== GPR183 (G-protein coupled receptor 183), Homo sapiens ==

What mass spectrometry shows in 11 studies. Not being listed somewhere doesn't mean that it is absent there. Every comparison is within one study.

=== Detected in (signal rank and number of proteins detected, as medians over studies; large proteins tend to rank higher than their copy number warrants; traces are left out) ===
monocyte-derived mature dendritic cells [no. 1300 of 3900 (1 study)]
monocyte-derived mature dendritic cells (Homo sapiens with Human alphaherpesvirus 2) [no. 1300 of 3900 (1 study)]
mature monocyte-derived dendritic cells [no. 1300 of 3800 (1 study)]
mature monocyte-derived dendritic cells (Homo sapiens with human herpesvirus 2) [no. 1400 of 3800 (1 study)]
mature monocyte-derived dendritic cells (Homo sapiens with human herpesvirus 1) [no. 1800 of 3800 (1 study)]
T cells [no. 1900 of 4000 (1 study)]
monocyte-derived mature dendritic cells (Homo sapiens with Human alphaherpesvirus 1) [no. 2100 of 3900 (1 study)]
AML cells [no. 3900 of 5700 (1 study)]
OCI-Ly1 cells [no. 4900 of 7900 (1 study)]
iPSC-derived macrophages [no. 6000 of 9100 (1 study)]

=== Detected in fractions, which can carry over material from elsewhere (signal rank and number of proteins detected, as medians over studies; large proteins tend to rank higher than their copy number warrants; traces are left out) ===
B cells, cell surface (Homo sapiens with Human gammaherpesvirus 4) [no. 34 of 410 (1 study)]
EBV B lymphoblastoid cells, cell surface [no. 190 of 2700 (1 study)]
monocytes, cell surface [no. 120 of 500 (1 study)]
B cells, cell surface [no. 110 of 380 (1 study)]

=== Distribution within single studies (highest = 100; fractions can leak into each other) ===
COG-LL-356h cells 100, Kasumi-10 cells 29, MOLT-17 cells 14, KOPN-8 cells 12, down to BE-13 cells 5

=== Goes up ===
EBV infection (2 days) vs uninfected — primary B cells isolated from human peripheral blood and cultured — 2.5x (n=3)
EBV infection (4 days) vs uninfected — primary B cells isolated from human peripheral blood and cultured — 2.2x (n=3)
EBV infection (7 days) vs uninfected — primary B cells isolated from human peripheral blood and cultured — 1.4x (n=3)
48 h after BCR stimulation vs before stimulation — primary chronic lymphocytic leukemia B cells from peripheral blood of patients, cultured ex vivo — 11x (n=6)
96 h after BCR stimulation vs before stimulation — primary chronic lymphocytic leukemia B cells from peripheral blood of patients, cultured ex vivo — 3.7x (n=6)
crenolanib plus HPI-1 combination vs DMSO control — human MOLM-14 acute myeloid leukemia cells — 1.3x (n=3)

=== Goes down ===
IFNα2a vs untreated — cell surface-enriched proteins from primary human CD14+ monocytes cultured overnight — 1.8x (n=5)

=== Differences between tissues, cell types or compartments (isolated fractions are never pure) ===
RS4;11 B-ALL cells vs EBV B lymphoblastoid cells — Homo sapiens cell surface — quantified only in EBV B cells (n=3)